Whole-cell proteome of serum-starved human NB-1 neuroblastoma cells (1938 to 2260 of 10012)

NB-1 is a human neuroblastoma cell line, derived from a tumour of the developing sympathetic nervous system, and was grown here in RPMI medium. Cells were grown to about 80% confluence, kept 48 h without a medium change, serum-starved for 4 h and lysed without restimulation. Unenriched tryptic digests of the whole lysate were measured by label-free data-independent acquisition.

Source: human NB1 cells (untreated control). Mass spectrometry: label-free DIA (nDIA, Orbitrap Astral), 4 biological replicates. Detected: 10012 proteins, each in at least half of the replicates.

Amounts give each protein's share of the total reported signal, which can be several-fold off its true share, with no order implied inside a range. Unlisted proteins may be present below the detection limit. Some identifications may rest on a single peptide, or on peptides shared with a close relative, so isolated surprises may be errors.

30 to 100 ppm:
* ABHD11 – sn-1-specific diacylglycerol lipase ABHD11 [Q8NFV4]
* ACOT9 – Acyl-coenzyme A thioesterase 9, mitochondrial [Q9Y305]
* ACSL5 – Long-chain-fatty-acid--CoA ligase 5 [Q9ULC5]
* ACY1 – Aminoacylase-1 [Q03154]
* AFG3L2 – Mitochondrial inner membrane m-AAA protease component AFG3L2 [Q9Y4W6]
* AGL – Glycogen debranching enzyme [P35573]
* AGPS – Alkyldihydroxyacetonephosphate synthase, peroxisomal [O00116]
* AK5 – Adenylate kinase isoenzyme 5 [Q9Y6K8]
* AKR7L – Aflatoxin B1 aldehyde reductase member 4 [Q8NHP1]
* ALDH16A1 – Aldehyde dehydrogenase family 16 member A1 [Q8IZ83]
* ALDH1A2 – Retinal dehydrogenase 2 [O94788]
* AP2A2 – AP-2 complex subunit alpha-2 [O94973]
* AP3B2 – AP-3 complex subunit beta-2 [Q13367]
* AQR – RNA helicase aquarius [O60306]
* ARHGEF2 – Rho guanine nucleotide exchange factor 2 [Q92974]
* ARMCX3 – Armadillo repeat-containing X-linked protein 3 [Q9UH62]
* ARMT1 – Damage-control phosphatase ARMT1 [Q9H993]
* ATG9A – Autophagy-related protein 9A [Q7Z3C6]
* ATP13A1 – Endoplasmic reticulum transmembrane helix translocase [Q9HD20]
* ATP2B3 – Plasma membrane calcium-transporting ATPase 3 [Q16720]
* ATP6V0C – V-type proton ATPase 16 kDa proteolipid subunit c [P27449]
* ATP6V1C1 – V-type proton ATPase subunit C 1 [P21283]
* BAG3 – BAG family molecular chaperone regulator 3 [O95817]
* BAX – Apoptosis regulator BAX [Q07812]
* BUD31 – Protein BUD31 homolog [P41223]
* C11orf68 – UPF0696 protein C11orf68 [Q9H3H3]
* CAMK2D – Calcium/calmodulin-dependent protein kinase type II subunit delta [Q13557]
* CAST – Calpastatin [P20810]
* CBFB – Core-binding factor subunit beta [Q13951]
* CDC73 – Parafibromin [Q6P1J9]
* CDK16 – Cyclin-dependent kinase 16 [Q00536]
* CDK5 – Cyclin-dependent kinase 5 [Q00535]
* CFAP20 – Cilia- and flagella-associated protein 20 [Q9Y6A4]
* CFDP1 – Craniofacial development protein 1 [Q9UEE9]
* CHERP – Calcium homeostasis endoplasmic reticulum protein [Q8IWX8]
* CHMP3 – Charged multivesicular body protein 3 [Q9Y3E7]
* CHTOP – Chromatin target of PRMT1 protein [Q9Y3Y2]
* CMAS – N-acylneuraminate cytidylyltransferase [Q8NFW8]
* CMBL – Carboxymethylenebutenolidase homolog [Q96DG6]
* CNN2 – Calponin-2 [Q99439]
* CNOT2 – CCR4-NOT transcription complex subunit 2 [Q9NZN8]
* CNRIP1 – CB1 cannabinoid receptor-interacting protein 1 [Q96F85]
* COA3 – Cytochrome c oxidase assembly factor 3 homolog, mitochondrial [Q9Y2R0]
* COA6 – Cytochrome c oxidase assembly factor 6 homolog [Q5JTJ3]
* COASY – Bifunctional coenzyme A synthase [Q13057]
* COMMD4 – COMM domain-containing protein 4 [Q9H0A8]
* COPS7A – COP9 signalosome complex subunit 7a [Q9UBW8]
* COPS7B – COP9 signalosome complex subunit 7b [Q9H9Q2]
* CORO7 – Coronin-7 [P57737]
* CPOX – Oxygen-dependent coproporphyrinogen-III oxidase, mitochondrial [P36551]
* CSTF3 – Cleavage stimulation factor subunit 3 [Q12996]
* CUL1 – Cullin-1 [Q13616]
* CUL2 – Cullin-2 [Q13617]
* CUL4B – Cullin-4B [Q13620]
* CUL5 – Cullin-5 [Q93034]
* CYRIA – CYFIP-related Rac1 interactor A [Q9H0Q0]
* DCAF7 – DDB1- and CUL4-associated factor 7 [P61962]
* DCTN3 – Dynactin subunit 3 [O75935]
* DDB2 – DNA damage-binding protein 2 [Q92466]
* DERA – Deoxyribose-phosphate aldolase [Q9Y315]
* DHFR – Dihydrofolate reductase [P00374]
* DHX36 – ATP-dependent DNA/RNA helicase DHX36 [Q9H2U1]
* DNASE2 – Deoxyribonuclease-2-alpha [O00115]
* DRAP1 – Dr1-associated corepressor [Q14919]
* DYNLT1 – Dynein light chain Tctex-type 1 [P63172]
* ECHDC1 – Ethylmalonyl-CoA decarboxylase [Q9NTX5]
* ECPAS – Proteasome adapter and scaffold protein ECM29 [Q5VYK3]
* EIF2B4 – Translation initiation factor eIF2B subunit delta [Q9UI10]
* ELAVL4 – ELAV-like protein 4 [P26378]
* ELMOD2 – ELMO domain-containing protein 2 [Q8IZ81]
* ELP3 – Elongator complex protein 3 [Q9H9T3]
* EMC3 – ER membrane protein complex subunit 3 [Q9P0I2]
* EPB41L2 – Band 4.1-like protein 2 [O43491]
* EPDR1 – Mammalian ependymin-related protein 1 [Q9UM22]
* ERLIN1 – Erlin-1 [O75477]
* EXOSC9 – Exosome complex component RRP45 [Q06265]
* FAM50A – Protein FAM50A [Q14320]
* FDFT1 – Squalene synthase [P37268]
* FHL1 – Four and a half LIM domains protein 1 [Q13642]
* FHOD1 – FH1/FH2 domain-containing protein 1 [Q9Y613]
* FIP1L1 – Pre-mRNA 3'-end-processing factor FIP1 [Q6UN15]
* FKBP8 – Peptidyl-prolyl cis-trans isomerase FKBP8 [Q14318]
* FXN – Frataxin, mitochondrial [Q16595]
* GABARAPL1 – Gamma-aminobutyric acid receptor-associated protein-like 1 [Q9H0R8]
* GADD45GIP1 – Large ribosomal subunit protein mL64 [Q8TAE8]
* GAL – Galanin peptides [P22466]
* GCLC – Glutamate--cysteine ligase catalytic subunit [P48506]
* GDAP1 – Ganglioside-induced differentiation-associated protein 1 [Q8TB36]
* GEMIN5 – Gem-associated protein 5 [Q8TEQ6]
* GET4 – Golgi to ER traffic protein 4 homolog [Q7L5D6]
* GGA2 – ADP-ribosylation factor-binding protein GGA2 [Q9UJY4]
* GIT1 – ARF GTPase-activating protein GIT1 [Q9Y2X7]
* GLRX5 – Glutaredoxin-related protein 5, mitochondrial [Q86SX6]
* GLTP – Glycolipid transfer protein [Q9NZD2]
* GNG2 – Guanine nucleotide-binding protein G(I)/G(S)/G(O) subunit gamma-2 [P59768]
* GNG4 – Guanine nucleotide-binding protein G(I)/G(S)/G(O) subunit gamma-4 [P50150]
* GNL1 – Guanine nucleotide-binding protein-like 1 [P36915]
* GOPC – Golgi-associated PDZ and coiled-coil motif-containing protein [Q9HD26]
* GPX4 – Phospholipid hydroperoxide glutathione peroxidase GPX4 [P36969]
* GRWD1 – Glutamate-rich WD repeat-containing protein 1 [Q9BQ67]
* GSK3B – Glycogen synthase kinase-3 beta [P49841]
* GSS – Glutathione synthetase [P48637]
* GTF2B – Transcription initiation factor IIB [Q00403]
* GTPBP1 – GTP-binding protein 1 [O00178]
* GUK1 – Guanylate kinase [Q16774]
* GYS1 – Glycogen [starch] synthase, muscle [P13807]
* HACD2 – Very-long-chain (3R)-3-hydroxyacyl-CoA dehydratase 2 [Q6Y1H2]
* HDGFL3 – Hepatoma-derived growth factor-related protein 3 [Q9Y3E1]
* HERC4 – Probable E3 ubiquitin-protein ligase HERC4 [Q5GLZ8]
* HEXA – Beta-hexosaminidase subunit alpha [P06865]
* HGH1 – Protein HGH1 homolog [Q9BTY7]
* HK2 – Hexokinase-2 [P52789]
* HMOX2 – Heme oxygenase 2 [P30519]
* HNRNPH2 – Heterogeneous nuclear ribonucleoprotein H2 [P55795]
* HPF1 – Histone PARylation factor 1 [Q9NWY4]
* HTATSF1 – 17S U2 SnRNP complex component HTATSF1 [O43719]
* IGF2R – Cation-independent mannose-6-phosphate receptor [P11717]
* ILKAP – Integrin-linked kinase-associated serine/threonine phosphatase 2C [Q9H0C8]
* IMP3 – U3 small nucleolar ribonucleoprotein protein IMP3 [Q9NV31]
* INPP5F – Phosphatidylinositide phosphatase SAC2 [Q9Y2H2]
* IQGAP2 – Ras GTPase-activating-like protein IQGAP2 [Q13576]
* IRF2BP2 – Interferon regulatory factor 2-binding protein 2 [Q7Z5L9]
* ISG15 – Ubiquitin-like protein ISG15 [P05161]
* ITGAV – Integrin alpha-V [P06756]
* JAGN1 – Protein jagunal homolog 1 [Q8N5M9]
* KIF11 – Kinesin-like protein KIF11 [P52732]
* KIFC1 – Kinesin-like protein KIFC1 [Q9BW19]
* KLC4 – Kinesin light chain 4 [Q9NSK0]
* KPNA6 – Importin subunit alpha-7 [O60684]
* KYAT3 – Kynurenine--oxoglutarate transaminase 3 [Q6YP21]
* LAMTOR2 – Ragulator complex protein LAMTOR2 [Q9Y2Q5]
* LAS1L – Ribosomal biogenesis protein LAS1L [Q9Y4W2]
* LIMCH1 – LIM and calponin homology domains-containing protein 1 [Q9UPQ0]
* LRRC40 – Leucine-rich repeat-containing protein 40 [Q9H9A6]
* LRRC57 – Leucine-rich repeat-containing protein 57 [Q8N9N7]
* LSM14A – Protein LSM14 homolog A [Q8ND56]
* MAGED2 – Melanoma-associated antigen D2 [Q9UNF1]
* MAIP1 – m-AAA protease-interacting protein 1, mitochondrial [Q8WWC4]
* MAP2 – Microtubule-associated protein 2 [P11137]
* MAP2K2 – Dual specificity mitogen-activated protein kinase kinase 2 [P36507]
* MAP4K1 – Mitogen-activated protein kinase kinase kinase kinase 1 [Q92918]
* MAPK14 – Mitogen-activated protein kinase 14 [Q16539]
* MAVS – Mitochondrial antiviral-signaling protein [Q7Z434]
* MCMBP – Mini-chromosome maintenance complex-binding protein [Q9BTE3]
* MDN1 – Midasin [Q9NU22]
* MECP2 – Methyl-CpG-binding protein 2 [P51608]
* MIX23 – Protein MIX23 [Q4VC31]
* MOV10 – Helicase MOV-10 [Q9HCE1]
* MRE11 – Double-strand break repair protein MRE11 [P49959]
* MRPL14 – Large ribosomal subunit protein uL14m [Q6P1L8]
* MRPL15 – Large ribosomal subunit protein uL15m [Q9P015]
* MRPL20 – Large ribosomal subunit protein bL20m [Q9BYC9]
* MRPL23 – Large ribosomal subunit protein uL23m [Q16540]
* MRPL28 – Large ribosomal subunit protein bL28m [Q13084]
* MRPL3 – Large ribosomal subunit protein uL3m [P09001]
* MRPL4 – Large ribosomal subunit protein uL4m [Q9BYD3]
* MRPL43 – Large ribosomal subunit protein mL43 [Q8N983]
* MRPL46 – Large ribosomal subunit protein mL46 [Q9H2W6]
* MRPL9 – Large ribosomal subunit protein bL9m [Q9BYD2]
* MRPS25 – Small ribosomal subunit protein mS25 [P82663]
* MRTO4 – mRNA turnover protein 4 homolog [Q9UKD2]
* MTCH1 – Mitochondrial carrier homolog 1 [Q9NZJ7]
* MTX1 – Metaxin-1 [Q13505]
* MVK – Mevalonate kinase [Q03426]
* MXRA7 – Matrix-remodeling-associated protein 7 [P84157]
* MYH11 – Myosin-11 [P35749]
* NCAPD2 – Condensin complex subunit 1 [Q15021]
* NCAPH – Condensin complex subunit 2 [Q15003]
* NDUFA6 – NADH dehydrogenase [ubiquinone] 1 alpha subcomplex subunit 6 [P56556]
* NDUFA7 – NADH dehydrogenase [ubiquinone] 1 alpha subcomplex subunit 7 [O95182]
* NDUFAB1 – Acyl carrier protein, mitochondrial [O14561]
* NDUFAF3 – NADH dehydrogenase [ubiquinone] 1 alpha subcomplex assembly factor 3 [Q9BU61]
* NDUFAF4 – NADH dehydrogenase [ubiquinone] 1 alpha subcomplex assembly factor 4 [Q9P032]
* NDUFB5 – NADH dehydrogenase [ubiquinone] 1 beta subcomplex subunit 5, mitochondrial [O43674]
* NDUFS4 – NADH dehydrogenase [ubiquinone] iron-sulfur protein 4, mitochondrial [O43181]
* NDUFS6 – NADH dehydrogenase [ubiquinone] iron-sulfur protein 6, mitochondrial [O75380]
* NDUFS7 – NADH dehydrogenase [ubiquinone] iron-sulfur protein 7, mitochondrial [O75251]
* NEMF – Ribosome quality control complex subunit NEMF [O60524]
* NIP7 – 60S ribosome subunit biogenesis protein NIP7 homolog [Q9Y221]
* NOC2L – Nucleolar complex protein 2 homolog [Q9Y3T9]
* NOL3 – Nucleolar protein 3 [O60936]
* NT5C2 – Cytosolic purine 5'-nucleotidase [P49902]
* NUCB2 – Nucleobindin-2 [P80303]
* NUP160 – Nuclear pore complex protein Nup160 [Q12769]
* NUP210 – Nuclear pore membrane glycoprotein 210 [Q8TEM1]
* NUP214 – Nuclear pore complex protein Nup214 [P35658]
* NUP43 – Nucleoporin Nup43 [Q8NFH3]
* NUP98 – Nuclear pore complex protein Nup98-Nup96 [P52948]
* OGA – Protein O-GlcNAcase [O60502]
* OTUD6B – Deubiquitinase OTUD6B [Q8N6M0]
* P3H1 – Prolyl 3-hydroxylase 1 [Q32P28]
* PCYOX1 – Prenylcysteine oxidase 1 [Q9UHG3]
* PCYT1B – Choline-phosphate cytidylyltransferase B [Q9Y5K3]
* PDLIM7 – PDZ and LIM domain protein 7 [Q9NR12]
* PDPR – Pyruvate dehydrogenase phosphatase regulatory subunit, mitochondrial [Q8NCN5]
* PDS5A – Sister chromatid cohesion protein PDS5 homolog A [Q29RF7]
* PDS5B – Sister chromatid cohesion protein PDS5 homolog B [Q9NTI5]
* PDXDC1 – Pyridoxal-dependent decarboxylase domain-containing protein 1 [Q6P996]
* PDXK – Pyridoxal kinase [O00764]
* PELO – Protein pelota homolog [Q9BRX2]
* PEX19 – Peroxisomal biogenesis factor 19 [P40855]
* PFN3 – Profilin-3 [P60673]
* PGM2 – Phosphopentomutase [Q96G03]
* PHF5A – PHD finger-like domain-containing protein 5A [Q7RTV0]
* PHOX2A – Paired mesoderm homeobox protein 2A [O14813]
* PIN4 – Peptidyl-prolyl cis-trans isomerase NIMA-interacting 4 [Q9Y237]
* PKN1 – Serine/threonine-protein kinase N1 [Q16512]
* PLAA – Phospholipase A-2-activating protein [Q9Y263]
* PLCB3 – 1-phosphatidylinositol 4,5-bisphosphate phosphodiesterase beta-3 [Q01970]
* PLP2 – Proteolipid protein 2 [Q04941]
* PLRG1 – Pleiotropic regulator 1 [O43660]
* PODXL – Podocalyxin [O00592]
* POGZ – Pogo transposable element with ZNF domain [Q7Z3K3]
* POLE3 – DNA polymerase epsilon subunit 3 [Q9NRF9]
* POLR1D – DNA-directed RNA polymerases I and III subunit RPAC2 [P0DPB6]
* POLR2C – DNA-directed RNA polymerase II subunit RPB3 [P19387]
* POLR2G – DNA-directed RNA polymerase II subunit RPB7 [P62487]
* POLR2L – DNA-directed RNA polymerases I, II, and III subunit RPABC5 [P62875]
* PPIL3 – Peptidyl-prolyl cis-trans isomerase-like 3 [Q9H2H8]
* PPP2R5D – Serine/threonine-protein phosphatase 2A 56 kDa regulatory subunit delta isoform [Q14738]
* PPP3R1 – Calcineurin subunit B type 1 [P63098]
* PRCC – Proline-rich protein PRCC [Q92733]
* PRKAA1 – 5'-AMP-activated protein kinase catalytic subunit alpha-1 [Q13131]
* PRPF31 – U4/U6 small nuclear ribonucleoprotein Prp31 [Q8WWY3]
* PRPSAP1 – Phosphoribosyl pyrophosphate synthase-associated protein 1 [Q14558]
* PRRC2A – Protein PRRC2A [P48634]
* PTPN11 – Tyrosine-protein phosphatase non-receptor type 11 [Q06124]
* PUS1 – Pseudouridylate synthase 1 homolog [Q9Y606]
* QTRT1 – Queuine tRNA-ribosyltransferase catalytic subunit 1 [Q9BXR0]
* RAB3C – Ras-related protein Rab-3C [Q96E17]
* RABIF – Guanine nucleotide exchange factor MSS4 [P47224]
* RACGAP1 – Rac GTPase-activating protein 1 [Q9H0H5]
* RAD50 – DNA repair protein RAD50 [Q92878]
* RAE1 – mRNA export factor RAE1 [P78406]
* RANBP2 – E3 SUMO-protein ligase RanBP2 [P49792]
* RAVER1 – Ribonucleoprotein PTB-binding 1 [Q8IY67]
* RBBP9 – Serine hydrolase RBBP9 [O75884]
* RBFOX2 – RNA binding protein fox-1 homolog 2 [O43251]
* RCOR1 – REST corepressor 1 [Q9UKL0]
* RDH11 – Retinol dehydrogenase 11 [Q8TC12]
* RFTN1 – Raftlin [Q14699]
* RMDN1 – Regulator of microtubule dynamics protein 1 [Q96DB5]
* RNASEH2C – Ribonuclease H2 subunit C [Q8TDP1]
* RNF2 – E3 ubiquitin-protein ligase RING2 [Q99496]
* RPL36A – Large ribosomal subunit protein eL42 [P83881]
* RPRD2 – Regulation of nuclear pre-mRNA domain-containing protein 2 [Q5VT52]
* RRP12 – RRP12-like protein [Q5JTH9]
* RRP1B – Ribosomal RNA processing protein 1 homolog B [Q14684]
* RRP9 – U3 small nucleolar RNA-interacting protein 2 [O43818]
* SARS2 – Serine--tRNA ligase, mitochondrial [Q9NP81]
* SCO1 – Protein SCO1 homolog, mitochondrial [O75880]
* SDCBP – Syntenin-1 [O00560]
* SEC16A – Protein transport protein Sec16A [O15027]
* SEC23B – Protein transport protein Sec23B [Q15437]
* SEC24D – Protein transport protein Sec24D [O94855]
* SEC62 – Translocation protein SEC62 [Q99442]
* SEPTIN6 – Septin-6 [Q14141]
* SF3B5 – Splicing factor 3B subunit 5 [Q9BWJ5]
* SGPL1 – Sphingosine-1-phosphate lyase 1 [O95470]
* SGTB – Small glutamine-rich tetratricopeptide repeat-containing protein beta [Q96EQ0]
* SH3GL1 – Endophilin-A2 [Q99961]
* SKIC2 – Superkiller complex protein 2 [Q15477]
* SKIC8 – Superkiller complex protein 8 [Q9GZS3]
* SLC25A12 – Electrogenic aspartate/glutamate antiporter SLC25A12, mitochondrial [O75746]
* SLC35B2 – Adenosine 3'-phospho 5'-phosphosulfate transporter 1 [Q8TB61]
* SLC7A1 – High affinity cationic amino acid transporter 1 [P30825]
* SLK – STE20-like serine/threonine-protein kinase [Q9H2G2]
* SNAP29 – Synaptosomal-associated protein 29 [O95721]
* SNAPIN – SNARE-associated protein Snapin [O95295]
* SNRPC – U1 small nuclear ribonucleoprotein C [P09234]
* SNX4 – Sorting nexin-4 [O95219]
* SPAG9 – C-Jun-amino-terminal kinase-interacting protein 4 [O60271]
* SPCS1 – Signal peptidase complex subunit 1 [Q9Y6A9]
* SPECC1 – Cytospin-B [Q5M775]
* SRPK2 – SRSF protein kinase 2 [P78362]
* SRSF5 – Serine/arginine-rich splicing factor 5 [Q13243]
* STXBP3 – Syntaxin-binding protein 3 [O00186]
* SUCLG2 – Succinate--CoA ligase [GDP-forming] subunit beta, mitochondrial [Q96I99]
* SUGP2 – SURP and G-patch domain-containing protein 2 [Q8IX01]
* SUPT5H – Transcription elongation factor SPT5 [O00267]
* SYAP1 – Synapse-associated protein 1 [Q96A49]
* SYPL1 – Synaptophysin-like protein 1 [Q16563]
* TAP1 – Antigen peptide transporter 1 [Q03518]
* TAPBP – Tapasin [O15533]
* TARS2 – Threonine--tRNA ligase, mitochondrial [Q9BW92]
* TBCC – Tubulin-specific chaperone C [Q15814]
* THOC6 – THO complex subunit 6 [Q86W42]
* TIGAR – Fructose-2,6-bisphosphatase TIGAR [Q9NQ88]
* TKFC – Triokinase/FMN cyclase [Q3LXA3]
* TMEM258 – Dolichyl-diphosphooligosaccharide--protein glycosyltransferase subunit TMEM258 [P61165]
* TMEM30A – Cell cycle control protein 50A [Q9NV96]
* TMSB15B – Thymosin beta-15B [A0A087X1C1]
* TMX2 – Thioredoxin-related transmembrane protein 2 [Q9Y320]
* TRIM16 – Tripartite motif-containing protein 16 [O95361]
* TST – Thiosulfate sulfurtransferase [Q16762]
* TTC1 – Tetratricopeptide repeat protein 1 [Q99614]
* TTC9C – Tetratricopeptide repeat protein 9C [Q8N5M4]
* TUBGCP2 – Gamma-tubulin complex component 2 [Q9BSJ2]
* TXLNA – Alpha-taxilin [P40222]
* UBASH3B – Ubiquitin-associated and SH3 domain-containing protein B [Q8TF42]
* UBE3A – Ubiquitin-protein ligase E3A [Q05086]
* UBFD1 – Ubiquitin domain-containing protein UBFD1 [O14562]
* UBXN1 – UBX domain-containing protein 1 [Q04323]
* UCK2 – Uridine-cytidine kinase 2 [Q9BZX2]
* UFL1 – E3 UFM1-protein ligase 1 [O94874]
* UNC45A – Protein unc-45 homolog A [Q9H3U1]
* UQCRFS1 – Cytochrome b-c1 complex subunit Rieske, mitochondrial [P47985]
* UQCRQ – Cytochrome b-c1 complex subunit 8 [O14949]
* USP11 – Ubiquitin carboxyl-terminal hydrolase 11 [P51784]
* USP7 – Ubiquitin carboxyl-terminal hydrolase 7 [Q93009]
* USP9X – Ubiquitin carboxyl-terminal hydrolase 9X [Q93008]
* UTP14A – U3 small nucleolar RNA-associated protein 14 homolog A [Q9BVJ6]
* VAC14 – Protein VAC14 homolog [Q08AM6]
* VPS26B – Vacuolar protein sorting-associated protein 26B [Q4G0F5]
* WASHC5 – WASH complex subunit 5 [Q12768]
* WDR3 – WD repeat-containing protein 3 [Q9UNX4]
* YARS2 – Tyrosine--tRNA ligase, mitochondrial [Q9Y2Z4]
* YLPM1 – YLP motif-containing protein 1 [P49750]
* YME1L1 – ATP-dependent zinc metalloprotease YME1L1 [Q96TA2]
* YTHDF2 – YTH domain-containing family protein 2 [Q9Y5A9]
* ZC3HAV1 – Zinc finger CCCH-type antiviral protein 1 [Q7Z2W4]
* ZNF638 – Zinc finger protein 638 [Q14966]
* ZW10 – Centromere/kinetochore protein zw10 homolog [O43264]